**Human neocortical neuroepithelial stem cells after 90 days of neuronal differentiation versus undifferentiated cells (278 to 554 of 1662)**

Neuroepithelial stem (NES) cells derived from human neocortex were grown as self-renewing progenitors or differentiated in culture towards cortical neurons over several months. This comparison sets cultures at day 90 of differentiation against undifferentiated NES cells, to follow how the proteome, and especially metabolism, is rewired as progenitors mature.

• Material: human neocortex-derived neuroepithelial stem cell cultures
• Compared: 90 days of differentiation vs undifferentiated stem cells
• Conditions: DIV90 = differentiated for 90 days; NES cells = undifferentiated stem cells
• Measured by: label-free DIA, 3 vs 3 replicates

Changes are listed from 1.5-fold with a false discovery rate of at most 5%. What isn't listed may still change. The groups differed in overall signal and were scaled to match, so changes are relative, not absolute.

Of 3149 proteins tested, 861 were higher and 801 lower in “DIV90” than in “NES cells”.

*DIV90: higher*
• PHYHIPL Phytanoyl-CoA hydroxylase-interacting protein-like [Q96FC7] | 6.3-fold, 3/3 agree
• RTN1 Reticulon-1 [Q16799] | 6.2-fold, 3/3 agree
• SYNJ1 Synaptojanin-1 [O43426] | 6.2-fold, 3/3 agree
• MECP2 Methyl-CpG-binding protein 2 [P51608] | 6.2-fold, 3/3 agree
• THNSL1 Threonine synthase-like 1 [Q8IYQ7] | 6.1-fold, 3/3 agree
• RABL2B Rab-like protein 2B [Q9UNT1] | 6.1-fold, 3/3 agree
• SYNE1 Nesprin-1 [Q8NF91] | 6-fold, 3/3 agree
• CD9 CD9 antigen [P21926] | 5.9-fold, 3/3 agree
• SPG21 Maspardin [Q9NZD8] | 5.9-fold, 3/3 agree
• SIRT2 NAD-dependent protein deacetylase sirtuin-2 [Q8IXJ6] | 5.9-fold, 3/3 agree
• BCAS3 BCAS3 microtubule associated cell migration factor [Q9H6U6] | 5.9-fold, 3/3 agree
• ALDH6A1 Methylmalonate-semialdehyde/malonate-semialdehyde dehydrogenase [acylating], mitochondrial [Q02252] | 5.9-fold, 3/3 agree
• ACYP2 Acylphosphatase-2 [P14621] | 5.9-fold, 3/3 agree
• PITPNM1 Membrane-associated phosphatidylinositol transfer protein 1 [O00562] | 5.8-fold, 3/3 agree
• FBXW9 F-box/WD repeat-containing protein 9 [Q5XUX1] | 5.8-fold, 3/3 agree
• HDGFL3 Hepatoma-derived growth factor-related protein 3 [Q9Y3E1] | 5.8-fold, 3/3 agree
• DST Dystonin [Q03001] | 5.8-fold, 3/3 agree
• PC Pyruvate carboxylase, mitochondrial [P11498] | 5.8-fold, 3/3 agree
• ACSF3 Malonate--CoA ligase ACSF3, mitochondrial [Q4G176] | 5.7-fold, 3/3 agree
• APPL2 DCC-interacting protein 13-beta [Q8NEU8] | 5.7-fold, 3/3 agree
• GGPS1 Geranylgeranyl pyrophosphate synthase [O95749] | 5.7-fold, 3/3 agree
• TXNRD2 Thioredoxin reductase 2, mitochondrial [Q9NNW7] | 5.7-fold, 3/3 agree
• SLC25A12 Electrogenic aspartate/glutamate antiporter SLC25A12, mitochondrial [O75746] | 5.7-fold, 3/3 agree
• GDAP1 Ganglioside-induced differentiation-associated protein 1 [Q8TB36] | 5.7-fold, 3/3 agree
• FUCA2 Plasma alpha-L-fucosidase [Q9BTY2] | 5.6-fold, 3/3 agree
• CPT2 Carnitine O-palmitoyltransferase 2, mitochondrial [P23786] | 5.6-fold, 3/3 agree
• ORMDL1 ORM1-like protein 1 [Q9P0S3] | 5.5-fold, 3/3 agree
• PCCA Propionyl-CoA carboxylase alpha chain, mitochondrial [P05165] | 5.5-fold, 3/3 agree
• BDH2 Dehydrogenase/reductase SDR family member 6 [Q9BUT1] | 5.5-fold, 3/3 agree
• GGH Gamma-glutamyl hydrolase [Q92820] | 5.5-fold, 3/3 agree
• CTSB Cathepsin B [P07858] | 5.5-fold, 3/3 agree
• ECI2 Enoyl-CoA delta isomerase 2 [O75521] | 5.5-fold, 3/3 agree
• NIPSNAP3A Protein NipSnap homolog 3A [Q9UFN0] | 5.4-fold, 3/3 agree
• DYNLT1 Dynein light chain Tctex-type 1 [P63172] | 5.4-fold, 3/3 agree
• BLVRB Flavin reductase (NADPH) [P30043] | 5.4-fold, 3/3 agree
• TMEM179B Transmembrane protein 179B [Q7Z7N9] | 5.4-fold, 3/3 agree
• SELENBP1 Methanethiol oxidase [Q13228] | 5.3-fold, 3/3 agree
• NPC2 NPC intracellular cholesterol transporter 2 [P61916] | 5.3-fold, 3/3 agree
• APOO MICOS complex subunit MIC26 [Q9BUR5] | 5.2-fold, 3/3 agree
• GUSB Beta-glucuronidase [P08236] | 5.2-fold, 3/3 agree
• ACOT13 Acyl-coenzyme A thioesterase 13 [Q9NPJ3] | 5.2-fold, 3/3 agree
• CBR1 Carbonyl reductase [NADPH] 1 [P16152] | 5.2-fold, 3/3 agree
• KPNA4 Importin subunit alpha-3 [O00629] | 5.2-fold, 3/3 agree
• PLEKHA5 Pleckstrin homology domain-containing family A member 5 [Q9HAU0] | 5.2-fold, 3/3 agree
• ASRGL1 Isoaspartyl peptidase/L-asparaginase [Q7L266] | 5.2-fold, 3/3 agree
• ASAH1 Acid ceramidase [Q13510] | 5.2-fold, 3/3 agree
• ERLIN2 Erlin-2 [O94905] | 5.2-fold, 3/3 agree
• CBR3 Carbonyl reductase [NADPH] 3 [O75828] | 5.1-fold, 3/3 agree
• MT-ATP6 ATP synthase F(0) complex subunit a [P00846] | 5.1-fold, 3/3 agree
• ACADSB Short/branched chain specific acyl-CoA dehydrogenase, mitochondrial [P45954] | 5.1-fold, 3/3 agree
• ACSS3 Acyl-CoA synthetase short-chain family member 3, mitochondrial [Q9H6R3] | 5.1-fold, 3/3 agree
• GSTM1 Glutathione S-transferase Mu 1 [P09488] | 5.1-fold, 3/3 agree
• HNRNPH2 Heterogeneous nuclear ribonucleoprotein H2 [P55795] | 5.1-fold, 3/3 agree
• FAM169A Soluble lamin-associated protein of 75 kDa [Q9Y6X4] | 5.1-fold, 3/3 agree
• TMEM63A Mechanosensitive cation channel TMEM63A [O94886] | 5.1-fold, 3/3 agree
• HINT2 Adenosine 5'-monophosphoramidase HINT2 [Q9BX68] | 5-fold, 3/3 agree
• SLC30A9 Proton-coupled zinc antiporter SLC30A9, mitochondrial [Q6PML9] | 5-fold, 3/3 agree
• PDP1 [Pyruvate dehydrogenase [acetyl-transferring]]-phosphatase 1, mitochondrial [Q9P0J1] | 5-fold, 3/3 agree
• SRGAP3 SLIT-ROBO Rho GTPase-activating protein 3 [O43295] | 4.9-fold, 3/3 agree
• ACAD8 Isobutyryl-CoA dehydrogenase, mitochondrial [Q9UKU7] | 4.9-fold, 3/3 agree
• PPA2 Inorganic pyrophosphatase 2, mitochondrial [Q9H2U2] | 4.9-fold, 3/3 agree
• SLC25A4 ADP/ATP translocase 1 [P12235] | 4.9-fold, 3/3 agree
• WLS Protein wntless homolog [Q5T9L3] | 4.9-fold, 3/3 agree
• SYNM Synemin [O15061] | 4.8-fold, 3/3 agree
• SIRT5 NAD-dependent protein deacylase sirtuin-5, mitochondrial [Q9NXA8] | 4.8-fold, 3/3 agree
• TCTN1 Tectonic-1 [Q2MV58] | 4.8-fold, 3/3 agree
• QRSL1 Glutamyl-tRNA(Gln) amidotransferase subunit A, mitochondrial [Q9H0R6] | 4.7-fold, 3/3 agree
• GCDH Glutaryl-CoA dehydrogenase, mitochondrial [Q92947] | 4.7-fold, 3/3 agree
• APOOL MICOS complex subunit MIC27 [Q6UXV4] | 4.7-fold, 3/3 agree
• HADHB Trifunctional enzyme subunit beta, mitochondrial [P55084] | 4.7-fold, 3/3 agree
• ALDH4A1 Delta-1-pyrroline-5-carboxylate dehydrogenase, mitochondrial [P30038] | 4.7-fold, 3/3 agree
• DPYSL2 Dihydropyrimidinase-related protein 2 [Q16555] | 4.7-fold, 3/3 agree
• PTPRZ1 Receptor-type tyrosine-protein phosphatase zeta [P23471] | 4.6-fold, 3/3 agree
• DCAKD Dephospho-CoA kinase domain-containing protein [Q8WVC6] | 4.6-fold, 3/3 agree
• TKFC Triokinase/FMN cyclase [Q3LXA3] | 4.6-fold, 3/3 agree
• ATAT1 Alpha-tubulin N-acetyltransferase 1 [Q5SQI0] | 4.6-fold, 3/3 agree
• TSPAN3 Tetraspanin-3 [O60637] | 4.6-fold, 3/3 agree
• AK3 GTP:AMP phosphotransferase AK3, mitochondrial [Q9UIJ7] | 4.6-fold, 3/3 agree
• MRPL13 Large ribosomal subunit protein uL13m [Q9BYD1] | 4.6-fold, 3/3 agree
• KRAS GTPase KRas [P01116] | 4.6-fold, 3/3 agree
• SAMM50 Sorting and assembly machinery component 50 homolog [Q9Y512] | 4.5-fold, 3/3 agree
• HARS2 Histidine--tRNA ligase, mitochondrial [P49590] | 4.5-fold, 3/3 agree
• MAP2K6 Dual specificity mitogen-activated protein kinase kinase 6 [P52564] | 4.5-fold, 3/3 agree
• HSDL1 Inactive hydroxysteroid dehydrogenase-like protein 1 [Q3SXM5] | 4.4-fold, 3/3 agree
• MTCH2 Mitochondrial carrier homolog 2 [Q9Y6C9] | 4.4-fold, 3/3 agree
• NAGA Alpha-N-acetylgalactosaminidase [P17050] | 4.4-fold, 3/3 agree
• HSDL2 Hydroxysteroid dehydrogenase-like protein 2 [Q6YN16] | 4.4-fold, 3/3 agree
• HAGH Hydroxyacylglutathione hydrolase, mitochondrial [Q16775] | 4.4-fold, 3/3 agree
• CELSR1 Cadherin EGF LAG seven-pass G-type receptor 1 [Q9NYQ6] | 4.4-fold, 3/3 agree
• CARD19 Caspase recruitment domain-containing protein 19 [Q96LW7] | 4.4-fold, 3/3 agree
• ETFDH Electron transfer flavoprotein-ubiquinone oxidoreductase, mitochondrial [Q16134] | 4.4-fold, 3/3 agree
• DBT Lipoamide acyltransferase component of branched-chain alpha-keto acid dehydrogenase complex, mitochondrial [P11182] | 4.3-fold, 3/3 agree
• MAN2B1 Lysosomal alpha-mannosidase [O00754] | 4.3-fold, 3/3 agree
• PITPNA Phosphatidylinositol transfer protein alpha isoform [Q00169] | 4.3-fold, 3/3 agree
• PPIL1 Peptidyl-prolyl cis-trans isomerase-like 1 [Q9Y3C6] | 4.3-fold, 3/3 agree
• ARHGAP5 Rho GTPase-activating protein 5 [Q13017] | 4.3-fold, 3/3 agree
• DHRS7B Dehydrogenase/reductase SDR family member 7B [Q6IAN0] | 4.3-fold, 3/3 agree
• RRAGA Ras-related GTP-binding protein A [Q7L523] | 4.3-fold, 3/3 agree
• GLDC Glycine dehydrogenase (decarboxylating), mitochondrial [P23378] | 4.3-fold, 3/3 agree
• RAC2 Ras-related C3 botulinum toxin substrate 2 [P15153] | 4.3-fold, 3/3 agree
• EPB41L3 Band 4.1-like protein 3 [Q9Y2J2] | 4.2-fold, 3/3 agree
• NEU1 Sialidase-1 [Q99519] | 4.2-fold, 3/3 agree
• ASAP1 Arf-GAP with SH3 domain, ANK repeat and PH domain-containing protein 1 [Q9ULH1] | 4.2-fold, 3/3 agree
• ASPH Aspartyl/asparaginyl beta-hydroxylase [Q12797] | 4.2-fold, 3/3 agree
• WARS2 Tryptophan--tRNA ligase, mitochondrial [Q9UGM6] | 4.2-fold, 3/3 agree
• MCU Calcium uniporter protein, mitochondrial [Q8NE86] | 4.2-fold, 3/3 agree
• EPM2AIP1 EPM2A-interacting protein 1 [Q7L775] | 4.2-fold, 3/3 agree
• MMUT Methylmalonyl-CoA mutase, mitochondrial [P22033] | 4.2-fold, 3/3 agree
• XPNPEP3 Xaa-Pro aminopeptidase 3 [Q9NQH7] | 4.2-fold, 3/3 agree
• IVD Isovaleryl-CoA dehydrogenase, mitochondrial [P26440] | 4.2-fold, 3/3 agree
• RBMXL2 RNA-binding motif protein, X-linked-like-2 [O75526] | 4.1-fold, 3/3 agree
• HTRA1 Serine protease HTRA1 [Q92743] | 4.1-fold, 3/3 agree
• TM7SF2 Delta(14)-sterol reductase TM7SF2 [O76062] | 4.1-fold, 3/3 agree
• FXN Frataxin, mitochondrial [Q16595] | 4.1-fold, 3/3 agree
• LRP1 Prolow-density lipoprotein receptor-related protein 1 [Q07954] | 4-fold, 3/3 agree
• ACP2 Lysosomal acid phosphatase [P11117] | 4-fold, 3/3 agree
• CRAT Carnitine O-acetyltransferase [P43155] | 4-fold, 3/3 agree
• ITM2C Integral membrane protein 2C [Q9NQX7] | 4-fold, 3/3 agree
• PNPLA8 Calcium-independent phospholipase A2-gamma [Q9NP80] | 4-fold, 3/3 agree
• PIP4P2 Type 2 phosphatidylinositol 4,5-bisphosphate 4-phosphatase [Q8N4L2] | 4-fold, 3/3 agree
• ETFB Electron transfer flavoprotein subunit beta [P38117] | 4-fold, 3/3 agree
• HSPA1L Heat shock 70 kDa protein 1-like [P34931] | 4-fold, 3/3 agree
• EPHX1 Epoxide hydrolase 1 [P07099] | 4-fold, 3/3 agree
• ATP2B4 Plasma membrane calcium-transporting ATPase 4 [P23634] | 3.9-fold, 3/3 agree
• CMAS N-acylneuraminate cytidylyltransferase [Q8NFW8] | 3.9-fold, 3/3 agree
• RTN3 Reticulon-3 [O95197] | 3.9-fold, 3/3 agree
• VAMP7 Vesicle-associated membrane protein 7 [P51809] | 3.9-fold, 3/3 agree
• SLC25A53 Solute carrier family 25 member 53 [Q5H9E4] | 3.9-fold, 3/3 agree
• TMEM106B Transmembrane protein 106B [Q9NUM4] | 3.9-fold, 3/3 agree
• SEL1L Protein sel-1 homolog 1 [Q9UBV2] | 3.9-fold, 3/3 agree
• DECR1 2,4-dienoyl-CoA reductase [(3E)-enoyl-CoA-producing], mitochondrial [Q16698] | 3.9-fold, 3/3 agree
• TBC1D24 TBC1 domain family member 24 [Q9ULP9] | 3.9-fold, 3/3 agree
• ETFA Electron transfer flavoprotein subunit alpha, mitochondrial [P13804] | 3.9-fold, 3/3 agree
• NOS1AP Carboxyl-terminal PDZ ligand of neuronal nitric oxide synthase protein [O75052] | 3.9-fold, 3/3 agree
• CDC42EP4 Cdc42 effector protein 4 [Q9H3Q1] | 3.9-fold, 3/3 agree
• ITGA6 Integrin alpha-6 [P23229] | 3.9-fold, 3/3 agree
• VAT1 Synaptic vesicle membrane protein VAT-1 homolog [Q99536] | 3.9-fold, 3/3 agree
• REEP5 Receptor expression-enhancing protein 5 [Q00765] | 3.8-fold, 3/3 agree

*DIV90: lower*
• UGDH UDP-glucose 6-dehydrogenase [O60701] | 3.9-fold, 3/3 agree
• PGAM1 Phosphoglycerate mutase 1 [P18669] | 3.8-fold, 3/3 agree
• GLRX3 Glutaredoxin-3 [O76003] | 3.8-fold, 3/3 agree
• UBR7 Putative E3 ubiquitin-protein ligase UBR7 [Q8N806] | 3.8-fold, 3/3 agree
• DDX21 Nucleolar RNA helicase 2 [Q9NR30] | 3.8-fold, 3/3 agree
• STMN1 Stathmin [P16949] | 3.8-fold, 3/3 agree
• DHCR7 7-dehydrocholesterol reductase [Q9UBM7] | 3.8-fold, 3/3 agree
• TES Testin [Q9UGI8] | 3.8-fold, 3/3 agree
• NAT10 RNA cytidine acetyltransferase [Q9H0A0] | 3.8-fold, 3/3 agree
• TRMT112 Multifunctional methyltransferase subunit TRM112-like protein [Q9UI30] | 3.8-fold, 3/3 agree
• PLOD3 Multifunctional procollagen lysine hydroxylase and glycosyltransferase LH3 [O60568] | 3.8-fold, 3/3 agree
• PPP6R3 Serine/threonine-protein phosphatase 6 regulatory subunit 3 [Q5H9R7] | 3.8-fold, 3/3 agree
• PARVA Alpha-parvin [Q9NVD7] | 3.8-fold, 3/3 agree
• RSL1D1 Ribosomal L1 domain-containing protein 1 [O76021] | 3.7-fold, 3/3 agree
• PM20D2 Xaa-Arg dipeptidase [Q8IYS1] | 3.7-fold, 3/3 agree
• KIF5B Kinesin-1 heavy chain [P33176] | 3.7-fold, 3/3 agree
• HLA-C HLA class I histocompatibility antigen, C alpha chain [P10321] | 3.7-fold, 3/3 agree
• CTSZ Cathepsin Z [Q9UBR2] | 3.7-fold, 3/3 agree
• ELOVL1 Very long chain fatty acid elongase 1 [Q9BW60] | 3.7-fold, 3/3 agree
• MAGOHB Protein mago nashi homolog 2 [Q96A72] | 3.7-fold, 3/3 agree
• ATXN2L Ataxin-2-like protein [Q8WWM7] | 3.7-fold, 3/3 agree
• POGLUT2 Protein O-glucosyltransferase 2 [Q6UW63] | 3.6-fold, 3/3 agree
• LIMA1 LIM domain and actin-binding protein 1 [Q9UHB6] | 3.6-fold, 3/3 agree
• FLNA Filamin-A [P21333] | 3.6-fold, 3/3 agree
• EXOSC9 Exosome complex component RRP45 [Q06265] | 3.6-fold, 3/3 agree
• CNN3 Calponin-3 [Q15417] | 3.6-fold, 3/3 agree
• PDLIM2 PDZ and LIM domain protein 2 [Q96JY6] | 3.6-fold, 2/2 agree
• BTAF1 TATA-binding protein-associated factor 172 [O14981] | 3.6-fold, 3/3 agree
• HAT1 Histone acetyltransferase type B catalytic subunit [O14929] | 3.6-fold, 3/3 agree
• PDCD11 Protein RRP5 homolog [Q14690] | 3.6-fold, 3/3 agree
• YTHDF2 YTH domain-containing family protein 2 [Q9Y5A9] | 3.5-fold, 3/3 agree
• FADS2 Acyl-CoA 6-desaturase [O95864] | 3.5-fold, 3/3 agree
• P4HB Protein disulfide-isomerase [P07237] | 3.5-fold, 3/3 agree
• RPL14 Large ribosomal subunit protein eL14 [P50914] | 3.5-fold, 3/3 agree
• G6PD Glucose-6-phosphate 1-dehydrogenase [P11413] | 3.5-fold, 3/3 agree
• SYNE2 Nesprin-2 [Q8WXH0] | 3.4-fold, 3/3 agree
• LNPEP Leucyl-cystinyl aminopeptidase [Q9UIQ6] | 3.4-fold, 3/3 agree
• SRRM2 Serine/arginine repetitive matrix protein 2 [Q9UQ35] | 3.4-fold, 3/3 agree
• AP3M2 AP-3 complex subunit mu-2 [P53677] | 3.4-fold, 3/3 agree
• COL6A1 Collagen alpha-1(VI) chain [P12109] | 3.4-fold, 3/3 agree
• MVD Diphosphomevalonate decarboxylase [P53602] | 3.4-fold, 3/3 agree
• MYLK Myosin light chain kinase, smooth muscle [Q15746] | 3.4-fold, 3/3 agree
• PDCD4 Programmed cell death protein 4 [Q53EL6] | 3.4-fold, 3/3 agree
• G3BP1 Ras GTPase-activating protein-binding protein 1 [Q13283] | 3.4-fold, 3/3 agree
• LSS Lanosterol synthase [P48449] | 3.4-fold, 3/3 agree
• ACTN4 Alpha-actinin-4 [O43707] | 3.4-fold, 3/3 agree
• PTPRM Receptor-type tyrosine-protein phosphatase mu [P28827] | 3.3-fold, 3/3 agree
• SHMT1 Serine hydroxymethyltransferase, cytosolic [P34896] | 3.3-fold, 3/3 agree
• IRF2BPL Probable E3 ubiquitin-protein ligase IRF2BPL [Q9H1B7] | 3.3-fold, 3/3 agree
• PGP Glycerol-3-phosphate phosphatase [A6NDG6] | 3.3-fold, 3/3 agree
• SARS1 Serine--tRNA ligase, cytoplasmic [P49591] | 3.3-fold, 3/3 agree
• HPRT1 Hypoxanthine-guanine phosphoribosyltransferase [P00492] | 3.3-fold, 3/3 agree
• SAP30BP SAP30-binding protein [Q9UHR5] | 3.3-fold, 3/3 agree
• CLIC1 Chloride intracellular channel protein 1 [O00299] | 3.3-fold, 3/3 agree
• NPM1 Nucleophosmin [P06748] | 3.3-fold, 3/3 agree
• KPNA2 Importin subunit alpha-1 [P52292] | 3.2-fold, 3/3 agree
• SBF1 Myotubularin-related protein 5 [O95248] | 3.2-fold, 3/3 agree
• MYL6B Myosin light chain 6B [P14649] | 3.2-fold, 3/3 agree
• UBQLN1 Ubiquilin-1 [Q9UMX0] | 3.2-fold, 3/3 agree
• MTMR6 Phosphatidylinositol-3,5-bisphosphate 3-phosphatase MTMR6 [Q9Y217] | 3.2-fold, 3/3 agree
• FADS1 Acyl-CoA (8-3)-desaturase [O60427] | 3.2-fold, 3/3 agree
• DENR Density-regulated protein [O43583] | 3.2-fold, 3/3 agree
• RFC3 Replication factor C subunit 3 [P40938] | 3.2-fold, 3/3 agree
• MYO1B Unconventional myosin-Ib [O43795] | 3.2-fold, 3/3 agree
• NUMBL Numb-like protein [Q9Y6R0] | 3.2-fold, 3/3 agree
• PRTFDC1 Phosphoribosyltransferase domain-containing protein 1 [Q9NRG1] | 3.2-fold, 3/3 agree
• TAGLN2 Transgelin-2 [P37802] | 3.2-fold, 3/3 agree
• PIN1 Peptidyl-prolyl cis-trans isomerase NIMA-interacting 1 [Q13526] | 3.2-fold, 3/3 agree
• NUMA1 Nuclear mitotic apparatus protein 1 [Q14980] | 3.2-fold, 3/3 agree
• LAMC1 Laminin subunit gamma-1 [P11047] | 3.2-fold, 3/3 agree
• EEF1B2 Elongation factor 1-beta [P24534] | 3.1-fold, 3/3 agree
• PNP Purine nucleoside phosphorylase [P00491] | 3.1-fold, 3/3 agree
• EXOSC8 Exosome complex component RRP43 [Q96B26] | 3.1-fold, 3/3 agree
• ADSL Adenylosuccinate lyase [P30566] | 3.1-fold, 3/3 agree
• TRA2B Transformer-2 protein homolog beta [P62995] | 3.1-fold, 3/3 agree
• TANC1 Protein TANC1 [Q9C0D5] | 3.1-fold, 3/3 agree
• TUBB6 Tubulin beta-6 chain [Q9BUF5] | 3.1-fold, 3/3 agree
• RPL17 Large ribosomal subunit protein uL22 [P18621] | 3.1-fold, 3/3 agree
• SACS Sacsin [Q9NZJ4] | 3.1-fold, 3/3 agree
• NUDT4B Diphosphoinositol polyphosphate phosphohydrolase NUDT4B [A0A024RBG1] | 3.1-fold, 3/3 agree
• MAPKAPK2 MAP kinase-activated protein kinase 2 [P49137] | 3.1-fold, 2/2 agree
• EIF4A1 Eukaryotic initiation factor 4A-I [P60842] | 3.1-fold, 3/3 agree
• SRP9 Signal recognition particle 9 kDa protein [P49458] | 3.1-fold, 3/3 agree
• H1-2 Histone H1.2 [P16403] | 3.1-fold, 3/3 agree
• RPL35 Large ribosomal subunit protein uL29 [P42766] | 3.1-fold, 3/3 agree
• ARPC1B Actin-related protein 2/3 complex subunit 1B [O15143] | 3.1-fold, 3/3 agree
• EXOSC6 Exosome complex component MTR3 [Q5RKV6] | 3.1-fold, 3/3 agree
• PREP Prolyl endopeptidase [P48147] | 3.1-fold, 3/3 agree
• PODXL Podocalyxin [O00592] | 3.1-fold, 3/3 agree
• SORBS2 Sorbin and SH3 domain-containing protein 2 [O94875] | 3.1-fold, 3/3 agree
• CORO1A Coronin-1A [P31146] | 3.1-fold, 3/3 agree
• PES1 Pescadillo homolog [O00541] | 3-fold, 3/3 agree
• AS3MT Arsenite methyltransferase [Q9HBK9] | 3-fold, 3/3 agree
• PPM1G Protein phosphatase 1G [O15355] | 3-fold, 3/3 agree
• HMBS Porphobilinogen deaminase [P08397] | 3-fold, 3/3 agree
• MRC2 C-type mannose receptor 2 [Q9UBG0] | 3-fold, 3/3 agree
• PRMT1 Protein arginine N-methyltransferase 1 [Q99873] | 3-fold, 3/3 agree
• MYH2 Myosin-2 [Q9UKX2] | 3-fold, 3/3 agree
• RPL30 Large ribosomal subunit protein eL30 [P62888] | 3-fold, 3/3 agree
• ACACA Acetyl-CoA carboxylase 1 [Q13085] | 3-fold, 3/3 agree
• EIF2A Eukaryotic translation initiation factor 2A [Q9BY44] | 3-fold, 3/3 agree
• UQCRFS1P1 Putative cytochrome b-c1 complex subunit Rieske-like protein 1 [P0C7P4] | 3-fold, 2/2 agree
• DSTN Destrin [P60981] | 3-fold, 3/3 agree
• ARFGAP1 ADP-ribosylation factor GTPase-activating protein 1 [Q8N6T3] | 3-fold, 3/3 agree
• ROCK2 Rho-associated protein kinase 2 [O75116] | 3-fold, 3/3 agree
• PPP4R1 Serine/threonine-protein phosphatase 4 regulatory subunit 1 [Q8TF05] | 3-fold, 3/3 agree
• ERI1 3'-5' exoribonuclease 1 [Q8IV48] | 3-fold, 3/3 agree
• XPO5 Exportin-5 [Q9HAV4] | 3-fold, 3/3 agree
• FABP5 Fatty acid-binding protein 5 [Q01469] | 3-fold, 3/3 agree
• PIN4 Peptidyl-prolyl cis-trans isomerase NIMA-interacting 4 [Q9Y237] | 2.9-fold, 3/3 agree
• OSBPL8 Oxysterol-binding protein-related protein 8 [Q9BZF1] | 2.9-fold, 3/3 agree
• RPS25 Small ribosomal subunit protein eS25 [P62851] | 2.9-fold, 3/3 agree
• PLCG1 1-phosphatidylinositol 4,5-bisphosphate phosphodiesterase gamma-1 [P19174] | 2.9-fold, 3/3 agree
• BICD2 Protein bicaudal D homolog 2 [Q8TD16] | 2.9-fold, 3/3 agree
• CCDC124 Coiled-coil domain-containing protein 124 [Q96CT7] | 2.9-fold, 3/3 agree
• RANBP1 Ran-specific GTPase-activating protein [P43487] | 2.9-fold, 3/3 agree
• LBR Delta(14)-sterol reductase LBR [Q14739] | 2.9-fold, 3/3 agree
• CBX3 Chromobox protein homolog 3 [Q13185] | 2.9-fold, 3/3 agree
• NDUFS3 NADH dehydrogenase [ubiquinone] iron-sulfur protein 3, mitochondrial [O75489] | 2.9-fold, 3/3 agree
• UNC45A Protein unc-45 homolog A [Q9H3U1] | 2.9-fold, 3/3 agree
• PFN1 Profilin-1 [P07737] | 2.9-fold, 3/3 agree
• TMUB1 Transmembrane and ubiquitin-like domain-containing protein 1 [Q9BVT8] | 2.8-fold, 3/3 agree
• IPO5 Importin-5 [O00410] | 2.8-fold, 3/3 agree
• SPTLC2 Serine palmitoyltransferase 2 [O15270] | 2.8-fold, 3/3 agree
• NCEH1 Neutral cholesterol ester hydrolase 1 [Q6PIU2] | 2.8-fold, 3/3 agree
• HSD17B7 3-keto-steroid reductase/17-beta-hydroxysteroid dehydrogenase 7 [P56937] | 2.8-fold, 3/3 agree
• AP1S2 AP-1 complex subunit sigma-2 [P56377] | 2.8-fold, 3/3 agree
• DUT Deoxyuridine 5'-triphosphate nucleotidohydrolase, mitochondrial [P33316] | 2.8-fold, 3/3 agree
• IWS1 Protein IWS1 homolog [Q96ST2] | 2.8-fold, 3/3 agree
• ACOX3 Peroxisomal acyl-coenzyme A oxidase 3 [O15254] | 2.8-fold, 3/3 agree
• BRD4 Bromodomain-containing protein 4 [O60885] | 2.8-fold, 3/3 agree
• RPS26 Small ribosomal subunit protein eS26 [P62854] | 2.8-fold, 3/3 agree
• STK24 Serine/threonine-protein kinase 24 [Q9Y6E0] | 2.8-fold, 3/3 agree
• HEBP2 Heme-binding protein 2 [Q9Y5Z4] | 2.8-fold, 3/3 agree
• TUSC3 Dolichyl-diphosphooligosaccharide--protein glycosyltransferase subunit TUSC3 [Q13454] | 2.8-fold, 3/3 agree
• RALY RNA-binding protein Raly [Q9UKM9] | 2.8-fold, 3/3 agree
• ANXA2 Annexin A2 [P07355] | 2.8-fold, 3/3 agree
• RPL23A Large ribosomal subunit protein uL23 [P62750] | 2.8-fold, 3/3 agree
• CD44 CD44 antigen [P16070] | 2.8-fold, 3/3 agree